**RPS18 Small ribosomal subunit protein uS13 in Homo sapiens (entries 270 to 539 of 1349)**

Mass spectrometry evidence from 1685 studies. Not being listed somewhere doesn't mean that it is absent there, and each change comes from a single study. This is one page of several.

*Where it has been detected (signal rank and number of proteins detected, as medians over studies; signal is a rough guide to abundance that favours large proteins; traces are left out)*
  PLB-985 cells | #210 of 5900 (1 study)
  iPSC-derived cardiomyocytes | #180 of 4600 (8 studies, middle half 110 to 310)
  N/TERT keratinocytes | #190 of 4700 (1 study)
  dermal lymphatic endothelial cells | #180 of 4600 (1 study)
  MIA PaCa-2 cells | #190 of 5100 (13 studies, middle half 130 to 310)
  pancreatic stellate cells | #140 of 2600 (2 studies, 64 to 220)
  hCMEC/D3 cells | #200 of 5500 (2 studies, 77 to 330)
  kidney tubules | #190 of 5000 (1 study)
  EOL-1 cells | #210 of 5900 (1 study)
  HaCaT cells (Homo sapiens with Human alphaherpesvirus 1) | #210 of 5800 (1 study)
  SKM-1 cells | #210 of 6000 (1 study)
  UT-7 cells | #210 of 5900 (1 study)
  gastric cancer cell lines | #240 of 7500 (1 study)
  SK-N-SH cells (Homo sapiens with Japanese encephalitis virus) | #160 of 3200 (1 study)
  SK-N-SH cells | #160 of 3300 (1 study)
  AMO-1 cells | #170 of 3900 (2 studies, 120 to 220)
  giant cell tumor of bone cells | #230 of 7000 (1 study)
  Huh7 xenograft tumor (Homo sapiens with Mus musculus) | #180 of 4400 (1 study)
  NBL-S cells | #170 of 3900 (1 study)
  ovarian tumor | #240 of 7300 (3 studies, 170 to 340)
  BEAS-2B cells | #140 of 2500 (3 studies, 41 to 340)
  RCC4 cells | #220 of 6300 (1 study)
  HEK293T cells (Homo sapiens with Severe acute respiratory syndrome coronavirus 2) | #200 of 5200 (1 study)
  H460 cells | #190 of 4800 (2 studies)
  SET-2 cells | #220 of 5900 (1 study)
  mature scar | #110 of 1400 (1 study)
  RH36 cells | #180 of 4300 (1 study)
  brain organoids (Homo sapiens with Oropouche virus) | #200 of 5200 (1 study)
  H292 cells | #120 of 1700 (1 study)
  RPE1 cells | #150 of 3000 (6 studies, 47 to 300)
  skin fibroblasts | #180 of 3900 (10 studies, middle half 120 to 270)
  hepatic stellate cells | #230 of 6400 (1 study)
  bone marrow mesenchymal stromal cells | #200 of 4800 (2 studies, 170 to 220)
  lung tumor | #200 of 4700 (5 studies, 140 to 2400)
  ME-1 cells | #220 of 5800 (1 study)
  T-ALL cells | #200 of 4800 (2 studies, 150 to 240)
  CHP-212 cells | #130 of 1900 (1 study)
  limbal epithelial stem cells | #180 of 4100 (1 study)
  SIG-M5 cells | #220 of 5800 (1 study)
  P12-ICHIKAWA cells | #170 of 3300 (1 study)
  LS1034 cells | #260 of 7900 (1 study)
  adipose-derived stem cells | #160 of 3100 (1 study)
  colon goblet cells | #240 of 6800 (1 study)
  NLF cells | #170 of 3600 (1 study)
  HSMM-C3 cells | #190 of 4100 (1 study)
  U1 cells (Homo sapiens with Human immunodeficiency virus 1) | #240 of 6400 (1 study)
  differentiated neurons | #170 of 3200 (1 study)
  A549 cells (Homo sapiens with Influenza A virus) | #250 of 7100 (4 studies, 120 to 380)
  bronchial epithelial cells | #180 of 3700 (3 studies, 170 to 250)
  Mono-Mac-6 cells | #230 of 6000 (1 study)
  SK-N-SH cells (Homo sapiens with West Nile virus) | #170 of 3200 (1 study)
  blastocyst | #220 of 5800 (1 study)
  MNT-1 cells | #220 of 5800 (2 studies, 140 to 310)
  HPB-ALL cells | #170 of 3200 (1 study)
  iPSC-derived macrophages | #200 of 4500 (4 studies, 43 to 350)
  aortic smooth muscle cells | #220 of 5300 (1 study)
  intrahepatic cholangiocarcinoma cell lines | #150 of 2700 (1 study)
  SeAx cells | #180 of 3500 (1 study)
  HL-60 cells | #220 of 5400 (5 studies, 33 to 1000)
  neuroblastoma cells | #120 of 1600 (3 studies, 72 to 300)
  PL-21 cells | #230 of 5700 (1 study)
  honeycomb cyst airway | #180 of 3500 (1 study)
  liver metastasis | #250 of 7000 (1 study)
  Ewing sarcoma cells | #260 of 7300 (1 study)
  CD3+ T cells | #170 of 3100 (1 study)
  peripheral blood leukemia cells | #230 of 5600 (3 studies, 180 to 290)
  differentiated neural progenitor cells | #230 of 5900 (1 study)
  U-937 cells | #210 of 4900 (7 studies, 100 to 990)
  iPSC-derived neural stem cells | #120 of 1500 (1 study)
  low-density neutrophils | #170 of 3200 (1 study)
  naive T cells | #220 of 5400 (1 study)
  KG-1 cells | #240 of 6000 (1 study)
  epithelium overlying fibroblastic foci | #150 of 2500 (1 study)
  OCI-AML5 cells | #240 of 5900 (1 study)
  KG-1a cells | #240 of 6000 (1 study)
  adrenal gland | #240 of 6300 (3 studies, 160 to 910)
  THP-1 cells (Homo sapiens with Mycobacterium marinum) | #170 of 3100 (1 study)
  KGN cells | #200 of 4100 (3 studies, 150 to 280)
  Expi293F cells | #180 of 3400 (1 study)
  GAMG cells | #260 of 7000 (2 studies, 140 to 400)
  myoblasts (Homo sapiens with Zika virus) | #180 of 3300 (1 study)
  ascending colon | #150 of 2300 (1 study)
  iPSC-derived cardioids | #220 of 4600 (1 study)
  H1944 cells | #160 of 2700 (1 study)
  UMRC-2 cells | #160 of 2400 (1 study)
  MRC-5 cells | #190 of 3500 (3 studies, 140 to 1200)
  HPAF-II cells | #200 of 3800 (2 studies, 130 to 260)
  MCF7 cells | #210 of 4100 (38 studies, middle half 82 to 360)
  C1R cells | #150 of 2200 (1 study)
  HGEK-16 gingival keratinocytes (Homo sapiens with Aggregatibacter aphrophilus with Aggregatibacter actinomycetemcomitans) | #190 of 3300 (1 study)
  DKFZ-BT40 cells | #240 of 5600 (1 study)
  embryo | #110 of 1200 (1 study)
  KCNR cells | #310 of 8700 (1 study)
  enteroids | #260 of 6300 (1 study)
  brainstem organoids | #180 of 3000 (1 study)
  C3A cells | #200 of 3400 (1 study)
  ACHN cells | #200 of 3400 (1 study)
  fibroblasts | #250 of 5700 (6 studies, 54 to 2100)
  RS4;11 cells | #260 of 5800 (1 study)
  A549 cells (Homo sapiens with Influenza B virus) | #240 of 5300 (1 study)
  myoblasts | #170 of 2700 (2 studies, 160 to 190)
  ML-2 cells | #260 of 5800 (1 study)
  bone marrow mesenchymal stem cells | #210 of 4000 (3 studies, 83 to 300)
  LM3 cells | #240 of 5300 (1 study)
  RPTEC/TERT1 cells | #200 of 3300 (2 studies, 120 to 270)
  SUIT-2 cells | #160 of 2300 (2 studies, 160 to 170)
  macrophages | #210 of 3600 (2 studies, 110 to 300)
  LNCaP cells | #240 of 5000 (8 studies, middle half 130 to 370)
  HPDE cells | #170 of 2500 (1 study)
  stem cell-derived cardiomyocyte aggregates | #220 of 4000 (1 study)
  3D bone model | #200 of 3300 (1 study)
  menstrual blood-derived mesenchymal stem cells | #120 of 1300 (1 study)
  A431/CCKBR cells | #200 of 3500 (1 study)
  HGEK-16 gingival keratinocytes | #190 of 3100 (1 study)
  U2OS cells | #240 of 4800 (20 studies, middle half 130 to 520)
  gingival epithelial cells | #120 of 1100 (1 study)
  small airway | #180 of 2600 (1 study)
  Huh7 cells (Homo sapiens with Zika virus) | #150 of 1800 (1 study)
  PEER cells | #210 of 3400 (1 study)
  embryonic stem cells | #300 of 7100 (6 studies, 43 to 620)
  lung alveoli | #150 of 1700 (1 study)
  CD34+ bone marrow cells | #230 of 4100 (1 study)
  ECRF24 cells | #210 of 3300 (1 study)
  A-498 cells | #260 of 5300 (2 studies, 220 to 310)
  HSB-2 cells | #210 of 3300 (1 study)
  head and neck squamous cell carcinoma tumor | #350 of 9200 (1 study)
  pancreatic stroma | #160 of 2000 (1 study)
  KYSE-270 cells | #330 of 8300 (1 study)
  cancer-associated fibroblasts | #300 of 6700 (2 studies, 63 to 530)
  bone marrow | #230 of 3800 (2 studies, 110 to 340)
  QH cells | #220 of 3500 (1 study)
  C-33 A cells | #140 of 1400 (1 study)
  frontal lobe | #200 of 3000 (1 study)
  maternal-fetal contact region | #130 of 1200 (1 study)
  osteosarcoma cells | #310 of 7100 (1 study)
  H1975 cells | #200 of 3000 (1 study)
  CD4+CCR6+ T cells | #260 of 5000 (1 study)
  hTERT-BJ-5ta fibroblasts | #180 of 2300 (1 study)
  SU.86.86 cells | #330 of 7900 (1 study)
  olfactory mucosa | #210 of 3300 (1 study)
  primary hepatocytes | #260 of 4900 (3 studies, 150 to 480)
  monocytes (Homo sapiens with Zika virus) | #200 of 2800 (1 study)
  THP-1 macrophages | #240 of 4000 (10 studies, middle half 200 to 320)
  prostate cancer cells | #250 of 4500 (4 studies, 68 to 840)
  Huh7 cells (Homo sapiens with MERS coronavirus) | #310 of 6900 (1 study)
  MDA-MB-231 cells | #240 of 4100 (40 studies, middle half 130 to 390)
  pericytes | #300 of 6500 (1 study)
  SW48 cells | #220 of 3400 (1 study)
  Huh1 cells | #290 of 5900 (2 studies, 41 to 540)
  PANC-1 and stellate cell co-culture | #180 of 2200 (1 study)
  OMM2.3 cells | #220 of 3300 (1 study)
  CHLA-266 cells | #200 of 2700 (1 study)
  HGEK-16 gingival keratinocytes (Homo sapiens with Aggregatibacter aphrophilus) | #220 of 3300 (1 study)
  Caki-1 cells | #180 of 2200 (3 studies, 170 to 200)
  LOUCY cells | #230 of 3600 (1 study)
  Mast97 cells | #360 of 8700 (1 study)
  intervertebral disc | #140 of 1400 (1 study)
  HGEK-16 gingival keratinocytes (Homo sapiens with Aggregatibacter actinomycetemcomitans) | #220 of 3300 (1 study)
  CD8+ T cells | #190 of 2400 (4 studies, 170 to 250)
  2102Ep cells | #220 of 3200 (1 study)
  podocytes | #200 of 2700 (2 studies, 160 to 240)
  WM-266-4 cells | #200 of 2500 (1 study)
  jejunal enteroids | #320 of 6700 (1 study)
  MDA-MB-436 cells | #160 of 1600 (1 study)
  pancreatic tumor epithelium | #220 of 3200 (1 study)
  NT2 cells | #310 of 6100 (2 studies, 150 to 470)
  NB4 cells | #280 of 4900 (2 studies, 250 to 310)
  prostate cancer organoids | #340 of 7100 (1 study)
  Caco-2 cells | #270 of 4500 (7 studies, 39 to 750)
  low-grade serous ovarian carcinoma cell lines | #300 of 5500 (1 study)
  naive B cells | #230 of 3300 (2 studies, 220 to 240)
  iPSC-derived neural stem cells (Homo sapiens with Zika virus) | #160 of 1500 (1 study)
  colon | #210 of 2700 (11 studies, middle half 170 to 240)
  transplanted colon organoids | #280 of 4700 (1 study)
  Huh7 cells (Homo sapiens with Dengue virus) | #180 of 1800 (1 study)
  articular chondrocytes | #260 of 4000 (2 studies, 170 to 350)
  SNU-475 cells | #130 of 1000 (1 study)
  pancreatic ductal adenocarcinoma cells | #160 of 1400 (1 study)
  MAST109 cells | #390 of 8700 (1 study)
  patient-derived tumoroids | #340 of 6600 (1 study)
  meibomian gland carcinoma cells | #260 of 3800 (1 study)
  293T cells | #300 of 5400 (2 studies, 230 to 380)
  epidermis of skin equivalent | #250 of 3700 (1 study)
  iPSC-derived microglia | #290 of 4800 (4 studies, 100 to 1200)
  MKN cells | #200 of 2200 (1 study)
  WPMY-1 cells | #240 of 3100 (1 study)
  intestinal organoid monolayers (Homo sapiens with microbial community) | #340 of 6300 (1 study)
  TT cells | #390 of 8100 (1 study)
  HaCaT cells | #210 of 2300 (10 studies, middle half 140 to 220)
  gastric tumor tissue immune cells | #170 of 1600 (1 study)
  colorectal cancer organoids | #290 of 4600 (4 studies, 100 to 540)
  trophoblast stem cells | #310 of 5200 (2 studies, 30 to 590)
  293T cells (Homo sapiens with Severe acute respiratory syndrome coronavirus 2) | #380 of 7600 (1 study)
  WM989-A6-G3 cells | #73 of 280 (1 study)
  RMG-1 cells | #220 of 2500 (1 study)
  breast cell lines | #210 of 2300 (1 study)
  N/TERT-1 keratinocytes | #360 of 6900 (1 study)
  HK-2 cells | #300 of 4600 (2 studies, 91 to 500)
  nasal epithelium ALI culture (Homo sapiens with Severe acute respiratory syndrome coronavirus 2) | #290 of 4300 (1 study)
  esophageal epithelium | #220 of 2500 (1 study)
  iPSC-derived neural stem cells (Homo sapiens with Dengue virus) | #170 of 1500 (1 study)
  COR-L24 cells | #410 of 8500 (1 study)
  buccal epithelial cells | #93 of 440 (1 study)
  valve interstitial cells | #380 of 7600 (1 study)
  PL45 cells | #220 of 2500 (1 study)
  nasal epithelium ALI culture | #290 of 4300 (1 study)
  neural stem cell spheroids | #230 of 2600 (1 study)
  bone marrow plasma cells | #310 of 4900 (2 studies, 50 to 570)
  DKFZ-BT66 cells | #340 of 5700 (1 study)
  induced hepatocytes | #340 of 5900 (1 study)
  Huh-7 Lunet cells | #230 of 2700 (1 study)
  differentiated SH-SY5Y cells | #160 of 1300 (1 study)
  Kasumi-1 cells | #300 of 4500 (3 studies, 120 to 360)
  conventional CD4+ T cells | #250 of 3000 (1 study)
  Hs 766T cells | #220 of 2400 (2 studies, 210 to 230)
  OMM2.5 cells | #260 of 3400 (1 study)
  HBEC3-KT cells | #310 of 4600 (1 study)
  meningioma | #210 of 2100 (1 study)
  LGG275 astrocytoma cells | #330 of 5300 (1 study)
  PC-3 and PC-3M cells | #240 of 2600 (1 study)
  cerebral organoids | #340 of 5400 (9 studies, middle half 240 to 560)
  kidney tubular epithelial cells | #440 of 9200 (1 study)
  pericytes (Homo sapiens with Severe acute respiratory syndrome coronavirus 2) | #370 of 6500 (1 study)
  monocytes | #250 of 2900 (4 studies, 220 to 350)
  skin dermal-epidermal junction | #140 of 920 (1 study)
  epithelial cells | #250 of 2900 (1 study)
  LN-229 cells | #210 of 2000 (2 studies, 140 to 270)
  gastric tumor tissue | #180 of 1500 (1 study)
  bone marrow mesenchymal progenitor cells | #280 of 3500 (1 study)
  pericytes (Homo sapiens with Human immunodeficiency virus 1 with Severe acute respiratory syndrome coronavirus 2) | #380 of 6500 (1 study)
  distal colon | #190 of 1600 (1 study)
  SNU-C5 cells (Homo sapiens with Escherichia coli) | #450 of 9100 (1 study)
  HepAD38 cells | #310 of 4400 (1 study)
  Caki-2 cells | #220 of 2100 (2 studies, 210 to 220)
  astrocytes (Homo sapiens with Human immunodeficiency virus 1 with Severe acute respiratory syndrome coronavirus 2) | #360 of 5600 (1 study)
  skin-derived mast cells | #300 of 4100 (1 study)
  SNU-C5 cells | #430 of 8000 (1 study)
  RD cells (Homo sapiens with Enterovirus A71) | #240 of 2600 (1 study)
  Calu-3 cells (Homo sapiens with Severe acute respiratory syndrome coronavirus 2) | #410 of 7400 (4 studies, 95 to 730)
  regulatory T cells | #270 of 3100 (1 study)
  KARPAS-45 cells | #280 of 3400 (1 study)
  cytotrophoblast progenitor cells | #260 of 2900 (1 study)
  OKF6/TERT1 cells | #310 of 4100 (1 study)
  CuFi-5 cells | #290 of 3700 (1 study)
  memory T cells | #360 of 5500 (1 study)
  epidermis | #210 of 1900 (5 studies, 110 to 920)
  AsPC-1 cells | #310 of 4000 (3 studies, 270 to 540)
  MDA-MB-468 cells | #370 of 5600 (5 studies, 150 to 980)
  1BR3-hTERT cells | #420 of 7400 (1 study)
  HPAC cells | #240 of 2400 (3 studies, 210 to 490)
  medial ganglionic eminence | #140 of 760 (1 study)
  fibroblasts (Homo sapiens with human cytomegalovirus) | #400 of 6600 (1 study)
  SiHa cells (Homo sapiens with Human papillomavirus type 16) | #310 of 3900 (1 study)
  786-O cells | #200 of 1600 (3 studies, 180 to 270)
  ALL-SIL cells | #280 of 3300 (1 study)
  proximal colon | #200 of 1600 (1 study)
  fibroblastic foci | #220 of 2000 (2 studies, 140 to 300)
  mammary xenograft tumor (Homo sapiens with Mus musculus) | #450 of 8100 (1 study)
  A549 cells (Homo sapiens with Severe acute respiratory syndrome coronavirus 2) | #320 of 4100 (4 studies, 97 to 820)
  sonicate fluid | #260 of 2700 (1 study)
  stem cell-derived cerebral organoids | #370 of 5600 (1 study)
  Huh7 cells (Homo sapiens with SARS coronavirus) | #400 of 6500 (1 study)
  A549 cells (Homo sapiens with Human adenovirus C serotype 5) | #380 of 5600 (1 study)
  glioblastoma | #300 of 3400 (8 studies, middle half 150 to 520)
  kidney organoids | #310 of 3800 (2 studies, 250 to 380)
  dentate gyrus | #350 of 4900 (1 study)
  spleen | #290 of 3200 (1 study)
  astrocytes (Homo sapiens with Severe acute respiratory syndrome coronavirus 2) | #380 of 5600 (1 study)
  cardiac organoids | #370 of 5200 (2 studies, 370 to 380)
  cardiac fibroblasts | #290 of 3200 (2 studies, 270 to 310)